V-type proton ATPase 16 kDa proteolipid subunit c (Atp6v0c) in Mus musculus [P63082]

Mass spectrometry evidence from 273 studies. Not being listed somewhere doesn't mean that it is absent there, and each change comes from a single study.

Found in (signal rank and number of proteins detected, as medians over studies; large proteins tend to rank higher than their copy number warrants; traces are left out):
- liver-recruited macrophages  no. 11 of 4600 (1 study)
- cultured microglia  no. 18 of 7000 (1 study)
- alveolar macrophages  no. 35 of 4000 (1 study)
- primary neurons  no. 210 of 9200 (1 study)
- medial prefrontal cortex  no. 140 of 2400 (1 study)
- cancer-associated fibroblasts  no. 220 of 5500 (1 study)
- lung neutrophils  no. 200 of 4200 (1 study)
- brainstem  no. 260 of 5000 (2 studies, 160 to 360)
- cultured hippocampal neurons  no. 320 of 4400 (1 study)
- bone marrow-derived macrophages (Mus musculus with Mycobacterium avium)  no. 230 of 2100 (1 study)
- retina  no. 370 of 4600 (6 studies, 100 to 1500)
- BV-2 cells  no. 440 of 6200 (3 studies, 200 to 1800)
- dorsal root ganglion  no. 570 of 8800 (2 studies, 390 to 740)
- osteoclasts  no. 380 of 3400 (1 study)
- lineage-negative bone marrow cells  no. 410 of 4000 (1 study)
- splenic red pulp macrophages  no. 580 of 6400 (1 study)
- prefrontal cortex  no. 610 of 6200 (3 studies, 440 to 1200)
- bone marrow-derived macrophages  no. 550 of 4900 (6 studies, 60 to 1500)
- bone marrow  no. 700 of 7600 (2 studies, 560 to 840)
- motor cortex  no. 370 of 2100 (1 study)
- striatum  no. 590 of 5100 (6 studies, 370 to 720)
- cone photoreceptors  no. 280 of 1100 (1 study)
- gonadal white adipocytes  no. 730 of 7600 (1 study)
- corpus callosum  no. 610 of 5100 (2 studies, 550 to 670)
- hypothalamus  no. 680 of 6000 (3 studies, 350 to 1000)
- hematopoietic progenitor cells  no. 720 of 6600 (1 study)
- Hoxb8-derived macrophages  no. 630 of 4300 (1 study)
- pulmonary artery smooth muscle cells  no. 460 of 2200 (1 study)
- cortical neurons  no. 750 of 5800 (6 studies, 370 to 3600)
- spinal cord macrophages  no. 910 of 8400 (1 study)
- rod photoreceptors  no. 330 of 1100 (1 study)
- cerebral cortex  no. 830 of 6300 (9 studies, middle half 510 to 1500)
- embryonic fibroblasts  no. 870 of 6600 (8 studies, middle half 600 to 1500)
- synovial fluid cells  no. 600 of 3100 (1 study)
- mixed forebrain culture  no. 620 of 3300 (1 study)
- hippocampal slice culture  no. 500 of 1800 (1 study)
- microglia  no. 960 of 6500 (6 studies, 32 to 2000)
- hippocampus  no. 840 of 4500 (26 studies, middle half 330 to 1600)
- spleen  no. 1100 of 7500 (7 studies, 250 to 3200)
- spinal cord  no. 960 of 5300 (2 studies, 160 to 1800)
- gastric epithelial cells  no. 900 of 4400 (1 study)
- cortex  no. 740 of 2900 (2 studies, 430 to 1000)
- peritoneal macrophages  no. 1100 of 6800 (1 study)
- pancreatic cancer cells  no. 1200 of 7100 (1 study)
- preosteoclasts  no. 1100 of 5600 (1 study)
- brain  no. 1100 of 5800 (23 studies, middle half 410 to 1800)
- medial forebrain bundle  no. 610 of 1500 (1 study)
- nucleus accumbens  no. 970 of 3400 (2 studies, 670 to 1300)
- Purkinje cells  no. 890 of 2600 (1 study)
- brain endothelial cells  no. 1200 of 4900 (2 studies, 980 to 1500)
- frontal cortex  no. 1100 of 4200 (1 study)
- pericytes  no. 1300 of 5000 (1 study)
- forebrain  no. 750 of 1800 (1 study)
- neural retina  no. 1400 of 6200 (2 studies, 940 to 1900)
- Pfa1 cells  no. 1100 of 4100 (1 study)
- cortical cultures  no. 1200 of 4200 (1 study)
- small intestine  no. 1500 of 6900 (1 study)
- pancreatic islets  no. 1700 of 8400 (3 studies, 1100 to 5200)
- full-grown oocytes  no. 1100 of 3400 (1 study)
- naive CD8+ T cells  no. 1300 of 4300 (1 study)
- cortical cultures (Mus musculus with Human alphaherpesvirus 1)  no. 1300 of 4100 (1 study)
- oocytes and preimplantation embryos  no. 1000 of 2600 (1 study)
- immortalized macrophages  no. 1400 of 4900 (1 study)
- kidney  no. 1500 of 5100 (15 studies, middle half 850 to 2200)
- oocytes  no. 1300 of 3600 (2 studies, 690 to 1800)
- hippocampal graft (Homo sapiens with Mus musculus)  no. 2000 of 7600 (1 study)
- paw skin  no. 1900 of 6900 (2 studies, 1500 to 2400)
- lymph node fibroblastic reticular cells  no. 1300 of 2800 (1 study)
- intestine  no. 2200 of 7800 (2 studies, 1400 to 2900)
- thalamus  no. 1800 of 5200 (2 studies, 820 to 2700)
- CD8+ T cells  no. 2100 of 6600 (7 studies, 670 to 3700)
- cortico-hippocampal neurons  no. 1600 of 3800 (1 study)
- Hepa 1-6 cells  no. 1700 of 4500 (1 study)
- kidney cortex  no. 1100 of 1700 (1 study)
- epididymal white adipose tissue  no. 2000 of 5500 (2 studies, 1800 to 2200)
- kidney (Mus musculus with Mouse kidney parvovirus)  no. 1300 of 2100 (1 study)
- stomach  no. 2400 of 7700 (3 studies, 1600 to 2700)
- sciatic nerve  no. 2400 of 7000 (3 studies, 890 to 2600)
- Th17 cells  no. 1600 of 3100 (1 study)
- spleen B cells  no. 2200 of 5300 (1 study)
- olfactory bulb  no. 1800 of 3600 (1 study)
- colon  no. 1900 of 3700 (6 studies, 1500 to 2200)
- liver  no. 2400 of 5900 (25 studies, middle half 1800 to 3100)
- bone marrow monocytes  no. 2000 of 4100 (1 study)
- reticulocytes  no. 1600 of 2700 (1 study)
- CD4+ T cells  no. 2800 of 7100 (3 studies, 700 to 3900)
- subcutaneous adipose tissue  no. 3100 of 8700 (1 study)
- CLU177 cells  no. 2200 of 4100 (1 study)
- lung  no. 2900 of 7400 (8 studies, middle half 1300 to 3500)
- blastocyst  no. 2200 of 4200 (1 study)
- thymus  no. 3100 of 7900 (2 studies, 960 to 5200)
- late 2-cell embryo  no. 2500 of 5200 (2 studies, 1700 to 3300)
- activated B cells  no. 3100 of 7800 (2 studies, 1700 to 4500)
- embryonic stem cells  no. 2700 of 5700 (5 studies, 920 to 5700)
- reprogrammed hepatocytes  no. 2200 of 3800 (1 study)
- brown adipose tissue  no. 2800 of 6100 (3 studies, 2300 to 3600)
- cardiomyocytes  no. 2800 of 5500 (1 study)
- visceral adipose tissue  no. 3600 of 8700 (1 study)
- B cells  no. 3200 of 6800 (2 studies, 1300 to 5100)
- subcutaneous white adipose tissue  no. 3000 of 5900 (2 studies, 2800 to 3300)
- heart  no. 2900 of 5200 (4 studies, 2500 to 3500)
- MII oocytes  no. 2900 of 5200 (2 studies, 2600 to 3300)
- late 1-cell embryo  no. 3000 of 5200 (2 studies, 2500 to 3500)
- thoracic aorta  no. 3700 of 7900 (1 study)
- GT1-7 cells  no. 2800 of 4200 (1 study)
- kidney tubules  no. 3800 of 6600 (1 study)
- gastruloids  no. 3600 of 5500 (1 study)
- neuroblastoma tumor  no. 4400 of 8200 (2 studies, 3300 to 5500)
- hepatocytes  no. 4200 of 6600 (3 studies, 900 to 4400)
- ileum  no. 4100 of 6100 (1 study)
- cytotoxic T cells  no. 4100 of 6100 (2 studies, 3700 to 4500)

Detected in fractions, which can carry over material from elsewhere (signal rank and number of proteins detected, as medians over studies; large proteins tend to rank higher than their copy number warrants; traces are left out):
- brain, extracellular vesicles  no. 9 of 1300 (3 studies, 4 to 18)
- cortical neurons, membranes  no. 65 of 1900 (1 study)
- testis, extracellular vesicles  no. 36 of 500 (1 study)
- hippocampus, cytosol  no. 150 of 7800 (1 study)
- cerebral cortex, cytosol  no. 200 of 8200 (1 study)
- brain, synaptosomes  no. 100 of 1800 (1 study)
- cortical neuron neurites, neurites  no. 280 of 4500 (1 study)
- cerebral cortex, synaptosomes  no. 370 of 6400 (2 studies, 100 to 630)
- hippocampus, synaptosomes  no. 310 of 3900 (4 studies, 110 to 810)
- kidney, nuclear extract  no. 460 of 7200 (1 study)
- bone marrow, membranes  no. 510 of 8500 (1 study)
- bone marrow-derived macrophages, phagosomes  no. 260 of 2100 (1 study)
- spinal cord, insoluble fraction  no. 350 of 3800 (1 study)
- B16-F1R2 cells, extracellular vesicles  no. 260 of 1500 (1 study)
- striatum, synaptosomes  no. 600 of 7800 (1 study)
- cortical neuron soma, soma  no. 540 of 5800 (1 study)
- brain, membranes  no. 470 of 3900 (3 studies, 340 to 900)
- brain, myelin  no. 270 of 1100 (2 studies, 150 to 380)
- synaptosomes  no. 400 of 2300 (2 studies, 350 to 460)
- B16-F1 cells, extracellular vesicles  no. 320 of 1500 (1 study)
- cerebral cortex, synaptoneurosomes  no. 790 of 8600 (1 study)
- RAW264.7 cells, phagosomes  no. 450 of 2800 (1 study)
- frontal cortex, synaptosomes  no. 540 of 3000 (1 study)
- hippocampus, soluble fraction  no. 380 of 1500 (1 study)
- kidney, extracted fraction  no. 520 of 2300 (1 study)
- brain microvessels, microvascular fragments  no. 1200 of 9100 (1 study)
- liver, membranes  no. 890 of 3400 (1 study)
- lung, nuclear extract  no. 1400 of 7400 (1 study)
- J774 macrophages, light membranes  no. 910 of 3100 (1 study)
- gonadal white adipocytes, culture medium  no. 1600 of 6900 (1 study)

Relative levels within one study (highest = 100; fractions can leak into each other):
- brain 100, kidney 52, liver 7
- cultured microglia 100, microglia 74, BV-2 cells 16
- brain 100, kidney 35, liver 15
- spleen 100, bone marrow 51, brain 25, stomach 19, down to gonadal adipose tissue 3
- dorsal spinal cord 100, dorsal root ganglion 41, paw skin 19, sciatic nerve 9

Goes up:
- MYCi361 vs untreated, both activated, in primary B cells from mouse lymph nodes: 4.7x (n=3)
- Compound 27 Elovl1 inhibitor (5 days) vs vehicle, in cytoplasmic fraction of bone marrow cells from INR leukemic mice co-cultured with bone marrow endothelial cells: 1.8x (n=3)
- Compound 27 Elovl1 inhibitor (7 days) vs vehicle, in membrane fraction of bone marrow cells from INR leukemic mice co-cultured with bone marrow endothelial cells: 2.1x (n=3)
- 4 weeks vs 1 week of age, in brain of C57BL/6J mice: 4x (n=9)
- Beng50 vs untreated, wild-type cells, in cultured mouse cells with wild-type ZNG1: 2.2x (n=4)
- CYLD-deficient vs wild-type, day 3 of reprogramming, in mouse embryonic fibroblasts and early iPSC colonies during reprogramming with Yamanaka factors: 2.3x (n=3)
- CYLD-deficient vs wild-type, day 4 of reprogramming, in mouse embryonic fibroblasts and early iPSC colonies during reprogramming with Yamanaka factors: 1.6x (n=3)
- day 3 vs day 0 of reprogramming, CYLD-deficient, in mouse embryonic fibroblasts and early iPSC colonies during reprogramming with Yamanaka factors: 1.6x (n=3)
- medium from Atg7 knockout adipocytes vs medium from wild type adipocytes, both on high-fat diet, in medium conditioned for 24 h by gonadal white adipose tissue adipocytes from high-fat-diet-fed mice: 1.5x (n=4)
- unilateral ureteral obstruction vs sham operation, in kidney of adult mice: 1.8x (n=5)
- CGI-58 ASO vs control ASO, both on CDAHFD, in liver of mice fed a choline-deficient, L-amino acid-defined, high-fat diet: 1.6x (n=6)
- CCl4 vs olive oil control, in liver of male C57BL/6 mice: 1.5x (n=3)
- HCC recurrence vs no recurrence, in distant normal liver tissue of mice with hepatocellular carcinoma: 2.3x (n=7)
- bleomycin vs saline, in Vcan heterozygous mice, in lung tissue of mice: 1.6x (n=3)
- APP NL-G-F knock-in vs wild type, 6 months old, in CD11b-positive microglia isolated from cerebrum of mice: 1.7x (n=3)
- Cln3Δex7/8 homozygous vs control, at 3 months of age, in acutely isolated (CD11b MACS) microglia from mice: 4.7x (n=5)
- E17 vs E15.5, in polysome fraction from neocortex of CD-1 mice: quantified only in E17 (n=3)
- beta-cell Vps41 knockout vs floxed control, in pancreatic islets of female mice: 1.6x (n=3)
- IFN-γ activation vs resting, in phagosomes isolated from RAW264.7 mouse macrophages: 5.1x (n=3)
- dietary restriction vs ad libitum feeding, in small intestinal crypts of young mice: 1.5x (n=4)

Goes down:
- LPS + IL-4 stimulation vs naive, in primary B cells from mouse lymph nodes, activated in culture: 4.1x (n=3)
- activated vs naive, in primary B cells from mouse lymph nodes: 82x (n=3)
- LPS and IL-4 (24 h) vs naive, in CD19+ B cells sorted from lymph nodes of adult C57BL/6 mice: 3.4x (n=3)
- anti-CD40 (40 h) vs naive, in B cells purified from lymph nodes of adult C57BL/6 mice: 3.1x (n=3)
- anti-CD40 + IL-4 (40 h) vs naive, in B cells purified from lymph nodes of adult C57BL/6 mice: 6.2x (n=3)
- anti-IgM (40 h) vs naive, in B cells purified from lymph nodes of adult C57BL/6 mice: 3.8x (n=3)
- anti-IgM + anti-CD40 (40 h) vs naive, in B cells purified from lymph nodes of adult C57BL/6 mice: 4.8x (n=3); this study has 2 more such comparisons
- NPLC0393 vs no NPLC0393, both with CCl4, in liver of male C57BL/6 mice: 1.5x (n=3)
- Lrrc58 knockdown vs scramble shRNA, in liver of adult male C57BL/6J mice: 1.6x (n=7)
- Tekt5 knockout vs wild type, in epididymal spermatozoa of adult C57BL/6J mice: 27x (n=3)

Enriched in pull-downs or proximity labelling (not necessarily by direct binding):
- astrocyte TurboID endfoot pull-down vs tdTomato control pull-down, both PBS-injected, in streptavidin pull-downs of biotinylated proteins from isolated cortical blood vessels of adult mice with astrocyte-specific AAV expression: 2.6x (n=3)
- astrocyte TurboID endfoot pull-down vs tdTomato control pull-down, both LPS-injected, in streptavidin pull-downs of biotinylated proteins from isolated cortical blood vessels of adult mice with astrocyte-specific AAV expression: 5.1x (n=3)
- FZD4-BioID pull-down vs GFP-BioID pull-down, in streptavidin pull-downs of V5-FZD4-BioID from mouse bEnd.3 brain endothelial cells vs streptavidin pull-downs of GFP-BioID from mouse bEnd.3 brain endothelial cells: 4.5x (n=2)
- AP-2 alpha immunoprecipitation vs control IgG immunoprecipitation, in anti-AP-2 alpha and control IgG immunoprecipitates from cerebellum of 8-week-old wild-type mice: quantified only in AP-2 alpha IP (n=4)
- APEX2-CDK3 proximity labeling vs control AAV, in biotin-phenol proximity-labeled streptavidin pull-downs from AAV-infected primary mouse cortical neurons: 5.6x (n=3)
- HA-ATP6V1B2 pull-down vs empty vector control, in anti-HA pull-downs from SV40-immortalized mouse embryonic fibroblasts: 8.2x (n=4)
- LysoTag lysosome IP vs mock IP, wild-type VPS35, in anti-HA pull-downs from immortalized mouse embryonic fibroblasts: 11x (n=6)
- LysoTag lysosome IP vs mock IP, VPS35 D620N, in anti-HA pull-downs from immortalized mouse embryonic fibroblasts: 16x (n=6)
- LysoTag lysosome IP vs mock IP, in anti-HA pull-downs from homozygous VPS35 D620N knock-in mouse embryonic fibroblasts: 8.8x (n=6)
- PSD95 intrabody-TurboID vs control TurboID, wild-type mice, 1 month, in biotinylated proteins captured from hippocampal CA1 pyramidal neurons of mice: 2.6x (n=4)
- PSD95-TurboID in stratum radiatum vs control TurboID, in biotinylated proteins captured from hippocampal CA1 of mice: 3.9x (n=4)
- TMEM192-3xHA anti-HA LysoIP vs untagged background, cells expressing human APOE3, in anti-HA lysosome immunoprecipitates from mouse Neuro-2a neuroblastoma cells: 6100x (n=3)

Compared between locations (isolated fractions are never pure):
- CD11b-high vs CD11b-low precursors, both from control mice, in Mus musculus bone marrow monocytes: 1.6x higher (n=4)
- isolated brain endothelial cells vs full brain tissue, in Mus musculus: 5.5x lower (n=4)
- dorsal spinal cord vs dorsal root ganglia, in Mus musculus: 2.4x higher (n=6)
- kidney vs brain, in Mus musculus: 2x lower (n=2)
- kidney vs brain, in Mus musculus: 2.9x lower (n=2)
- kidney vs liver, ZT4, in Mus musculus nuclear extract: 39x higher (n=3)
- kidney vs liver, ZT7, in Mus musculus nuclear extract: 14x higher (n=3)
- kidney vs liver, ZT10, in Mus musculus nuclear extract: 16x higher (n=3)
- liver vs brain, in Mus musculus: 15x lower (n=2)
- liver vs brain, in Mus musculus: 6.9x lower (n=2)
- lung vs liver, ZT7, in Mus musculus nuclear extract: 3.6x higher (n=3)
- outer nuclear layer vs photoreceptor segments, in control mice, in Mus musculus: 6.9x higher (n=6)